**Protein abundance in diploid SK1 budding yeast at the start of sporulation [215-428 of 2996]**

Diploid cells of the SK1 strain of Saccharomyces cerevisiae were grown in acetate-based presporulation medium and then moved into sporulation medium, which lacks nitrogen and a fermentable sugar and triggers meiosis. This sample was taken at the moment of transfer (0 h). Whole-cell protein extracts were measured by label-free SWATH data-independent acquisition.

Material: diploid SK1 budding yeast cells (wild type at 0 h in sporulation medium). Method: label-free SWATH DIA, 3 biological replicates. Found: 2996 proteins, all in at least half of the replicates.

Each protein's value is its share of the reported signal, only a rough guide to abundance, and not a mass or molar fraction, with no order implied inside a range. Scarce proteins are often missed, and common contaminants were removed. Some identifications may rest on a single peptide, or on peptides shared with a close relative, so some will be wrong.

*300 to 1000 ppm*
  AAC3 (ADP,ATP carrier protein 3)
  ABP1 (Actin-binding protein)
  ADE1 (Phosphoribosylaminoimidazole-succinocarboxamide synthase)
  ADE12 (Adenylosuccinate synthetase)
  ADE16 (Bifunctional purine biosynthesis protein ADE16)
  ADE2 (Phosphoribosylaminoimidazole carboxylase)
  ADE3 (C-1-tetrahydrofolate synthase, cytoplasmic)
  ADE57 (Bifunctional purine biosynthetic protein ADE5,7)
  ADE6 (Phosphoribosylformylglycinamidine synthase)
  ADH3 (Alcohol dehydrogenase 3, mitochondrial)
  ADH5 (Alcohol dehydrogenase 5)
  ADO1 (Adenosine kinase)
  AGX1 (Alanine--glyoxylate aminotransferase 1)
  AMS1 (Alpha-mannosidase)
  APE2 (Aminopeptidase 2, mitochondrial)
  APE3 (Aminopeptidase Y)
  ARA1 (D-arabinose dehydrogenase [NAD(P)+] heavy chain)
  ARB1 (ABC transporter ATP-binding protein ARB1)
  ARC1 (tRNA-aminoacylation cofactor ARC1)
  ARG1 (Argininosuccinate synthase)
  ARO1 (Pentafunctional AROM polypeptide)
  ARO10 (Transaminated amino acid decarboxylase)
  ARO8 (Aromatic/aminoadipate aminotransferase 1)
  ARO9 (Aromatic amino acid aminotransferase 2)
  ATP14 (ATP synthase subunit H, mitochondrial)
  ATP16 (ATP synthase subunit delta, mitochondrial)
  ATP18 (ATP synthase subunit J, mitochondrial)
  BAT1 (Branched-chain-amino-acid aminotransferase, mitochondrial)
  BCY1 (cAMP-dependent protein kinase regulatory subunit)
  BDH1 ((R,R)-butanediol dehydrogenase)
  BFR1 (Nuclear segregation protein BFR1)
  c("YBL003C
  c("YBR009C
  c("YBR169C
  c("YBR191W
  c("YDL075W
  c("YDL131W
  c("YDR155C
  c("YDR453C
  c("YER056C-A
  c("YER131W
  c("YFR053C
  c("YGL031C
  c("YGR027C
  c("YGR086C
  c("YGR087C
  c("YGR124W
  c("YHR208W
  c("YIL133C
  c("YIL148W
  c("YJL177W
  c("YJR094W-A
  c("YLR029C
  c("YLR249W
  c("YLR293C
  c("YLR448W
  c("YMR083W
  c("YNL104C
  c("YOR234C
  CAR1 (Arginase)
  CAR2 (Ornithine aminotransferase)
  CAT2 (Carnitine O-acetyltransferase, mitochondrial)
  CDC60 (Leucine--tRNA ligase, cytoplasmic)
  CDS1 (Phosphatidate cytidylyltransferase)
  CHC1 (Clathrin heavy chain)
  CIT2 (Citrate synthase, peroxisomal)
  CLU1 (Clustered mitochondria protein 1)
  CMD1 (Calmodulin)
  COX13 (Cytochrome c oxidase subunit 13, mitochondrial)
  COX5A (Cytochrome c oxidase subunit 5A, mitochondrial)
  CPA2 (Carbamoyl phosphate synthase arginine-specific large chain)
  CPR3 (Peptidyl-prolyl cis-trans isomerase C, mitochondrial)
  CWP1 (Cell wall protein CWP1)
  CYS3 (Cystathionine gamma-lyase)
  CYT1 (Cytochrome c1, heme protein, mitochondrial)
  DAK1 (Dihydroxyacetone kinase 1)
  DED1 (ATP-dependent RNA helicase DED1)
  DED81 (Asparagine--tRNA ligase, cytoplasmic)
  DLD1 (D-lactate dehydrogenase [cytochrome] 1, mitochondrial)
  EGD2 (Nascent polypeptide-associated complex subunit alpha)
  EIS1 (Eisosome protein 1)
  EMI2 (Putative glucokinase-2)
  ERG20 (Farnesyl pyrophosphate synthase)
  ERG6 (Sterol 24-C-methyltransferase ERG6)
  ETR1 (Enoyl-[acyl-carrier-protein] reductase, mitochondrial)
  FOX2 (Peroxisomal hydratase-dehydrogenase-epimerase)
  FRS1 (Phenylalanine--tRNA ligase beta subunit)
  FUN12 (Eukaryotic translation initiation factor 5B)
  FUR1 (Uracil phosphoribosyltransferase)
  GCD11 (Eukaryotic translation initiation factor 2 subunit gamma)
  GCV3 (Glycine cleavage system H protein, mitochondrial)
  GDH1 (NADP-specific glutamate dehydrogenase 1)
  GFA1 (Glutamine--fructose-6-phosphate aminotransferase [isomerizing])
  GIS2 (Zinc finger protein GIS2)
  GLN4 (Glutamine--tRNA ligase)
  GND1 (6-phosphogluconate dehydrogenase, decarboxylating 1)
  GOR1 (Glyoxylate reductase 1)
  GPP1 (Glycerol-1-phosphate phosphohydrolase 1)
  GRE3 (NADPH-dependent aldose reductase GRE3)
  GRX1 (Glutaredoxin-1)
  GRX2 (Glutaredoxin-2)
  GUA1 (GMP synthase [glutamine-hydrolyzing])
  GUK1 (Guanylate kinase)
  GVP36 (Protein GVP36)
  HBT1 (Protein HBT1)
  HCR1 (Eukaryotic translation initiation factor 3 subunit J)
  HMF1 (Protein HMF1)
  HOM2 (Aspartate-semialdehyde dehydrogenase)
  HOM6 (Homoserine dehydrogenase)
  HSC82 (ATP-dependent molecular chaperone HSC82)
  HSP78 (Heat shock protein 78, mitochondrial)
  IDP1 (Isocitrate dehydrogenase [NADP], mitochondrial)
  ILS1 (Isoleucine--tRNA ligase, cytoplasmic)
  ILV2 (Acetolactate synthase catalytic subunit, mitochondrial)
  ILV3 (Dihydroxy-acid dehydratase, mitochondrial)
  ILV6 (Acetolactate synthase small subunit, mitochondrial)
  IRC7 (Putative cystathionine beta-lyase)
  KAP123 (Importin subunit beta-4)
  KRS1 (Lysine--tRNA ligase, cytoplasmic)
  LAT1 (Dihydrolipoyllysine-residue acetyltransferase component of pyruvate dehydrogenase complex, mitochondrial)
  LEU1 (3-isopropylmalate dehydratase)
  LEU4 (2-isopropylmalate synthase)
  MBF1 (Multiprotein-bridging factor 1)
  MDH3 (Malate dehydrogenase, peroxisomal)
  MIC60 (MICOS complex subunit MIC60)
  MLC1 (Myosin light chain 1)
  MRP8 (Uncharacterized protein MRP8)
  MSC1 (Meiotic sister chromatid recombination protein 1)
  MVD1 (Diphosphomevalonate decarboxylase)
  NDI1 (Rotenone-insensitive NADH-ubiquinone oxidoreductase, mitochondrial)
  NOP56 (Nucleolar protein 56)
  NTF2 (Nuclear transport factor 2)
  OLA1 (Obg-like ATPase 1)
  OYE2 (NADPH dehydrogenase 2)
  PAA1 (Polyamine N-acetyltransferase 1)
  PDB1 (Pyruvate dehydrogenase E1 component subunit beta, mitochondrial)
  PDC5 (Pyruvate decarboxylase isozyme 2)
  PDH1 (Probable 2-methylcitrate dehydratase)
  PGM2 (Phosphoglucomutase 2)
  PMI40 (Mannose-6-phosphate isomerase)
  PRT1 (Eukaryotic translation initiation factor 3 subunit B)
  PST2 (Protoplast secreted protein 2)
  PUT2 (Delta-1-pyrroline-5-carboxylate dehydrogenase, mitochondrial)
  RIM1 (Single-stranded DNA-binding protein RIM1, mitochondrial)
  RKI1 (Ribose-5-phosphate isomerase)
  RPG1 (Eukaryotic translation initiation factor 3 subunit A)
  RPL13A (Large ribosomal subunit protein eL13A)
  RPL16A (Large ribosomal subunit protein uL13A)
  RPL16B (Large ribosomal subunit protein uL13B)
  RPL26B (Large ribosomal subunit protein uL24B)
  RPL30 (Large ribosomal subunit protein eL30)
  RPL32 (Large ribosomal subunit protein eL32)
  RPL38 (Large ribosomal subunit protein eL38)
  RPL6A (Large ribosomal subunit protein eL6A)
  RPL6B (Large ribosomal subunit protein eL6B)
  RPN2 (26S proteasome regulatory subunit RPN2)
  RPP1A (Large ribosomal subunit protein P1A)
  RPP1B (Large ribosomal subunit protein P1B)
  RPS1B (Small ribosomal subunit protein eS1B)
  RPS21A (Small ribosomal subunit protein eS21A)
  RPS31 (Ubiquitin-ribosomal protein eS31 fusion protein)
  RPS7A (Small ribosomal subunit protein eS7A)
  RPS7B (Small ribosomal subunit protein eS7B)
  RTC3 (Restriction of telomere capping protein 3)
  RTN1 (Reticulon-like protein 1)
  SBA1 (Co-chaperone protein SBA1)
  SBP1 (Single-stranded nucleic acid-binding protein)
  SDH1 (Succinate dehydrogenase [ubiquinone] flavoprotein subunit, mitochondrial)
  SDH2 (Succinate dehydrogenase [ubiquinone] iron-sulfur subunit, mitochondrial)
  SEC31 (Protein transport protein SEC31)
  SEC61 (Protein transport protein SEC61)
  SGT2 (Small glutamine-rich tetratricopeptide repeat-containing protein 2)
  SHM1 (Serine hydroxymethyltransferase, mitochondrial)
  SIS1 (Protein SIS1)
  SMT3 (Ubiquitin-like protein SMT3)
  SOD2 (Superoxide dismutase [Mn], mitochondrial)
  SPE3 (Spermidine synthase SPE3)
  SSA4/KAR2 (Heat shock protein SSA4)
  STF1 (F(1)-ATPase inhibitor STF1, mitochondrial)
  SUB2 (ATP-dependent RNA helicase SUB2)
  SUP45 (Eukaryotic peptide chain release factor subunit 1)
  TDH2 (Glyceraldehyde-3-phosphate dehydrogenase 2)
  THR4 (Threonine synthase)
  THS1 (Threonine--tRNA ligase, cytoplasmic)
  TIF3 (Eukaryotic translation initiation factor 4B)
  TIF5 (Eukaryotic translation initiation factor 5)
  TIM11 (ATP synthase subunit e, mitochondrial)
  TIM9 (Mitochondrial import inner membrane translocase subunit TIM9)
  TKL2 (Transketolase 2)
  TMA17 (Translation machinery-associated protein 17)
  TPM1 (Tropomyosin-1)
  TPS1 (Alpha,alpha-trehalose-phosphate synthase [UDP-forming] 56 kDa subunit)
  TPS2 (Trehalose-phosphatase)
  TRP5 (Tryptophan synthase)
  TRX1 (Thioredoxin-1)
  TRX2 (Thioredoxin-2)
  TSL1 (Trehalose synthase complex regulatory subunit TSL1)
  TUB2 (Tubulin beta chain)
  UBA1 (Ubiquitin-activating enzyme E1 1)
  UBI4 (Polyubiquitin)
  UGA1 (4-aminobutyrate aminotransferase)
  URA1 (Dihydroorotate dehydrogenase (fumarate))
  VAS1 (Valine--tRNA ligase, mitochondrial)
  VMA4 (V-type proton ATPase subunit E)
  VPS1 (Vacuolar protein sorting-associated protein 1)
  YDR341C (Arginine--tRNA ligase, cytoplasmic)
  YGR130C (Uncharacterized protein YGR130C)
  YHB1 (Flavohemoprotein)
  YHR020W (Putative proline--tRNA ligase YHR020W)
  YMR226C (NADP-dependent 3-hydroxy acid dehydrogenase)
  YNR065C (Uncharacterized membrane glycoprotein YNR065C)
  YPR127W (Putative pyridoxal reductase)
  ZUO1 (Zuotin)
  ZWF1 (Glucose-6-phosphate 1-dehydrogenase)